**Felis catus Small ribosomal subunit protein RACK1 (RACK1)**

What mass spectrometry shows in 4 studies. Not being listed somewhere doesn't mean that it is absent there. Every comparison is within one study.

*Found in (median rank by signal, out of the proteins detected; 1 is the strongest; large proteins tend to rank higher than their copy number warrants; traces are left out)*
* brain	#230 of 1300 (1 study)
* oocytes	#390 of 3200 (1 study)
* renal cortex	#440 of 2600 (1 study)
* renal medulla	#490 of 2400 (1 study)
* connective tissue	#1200 of 1800 (1 study)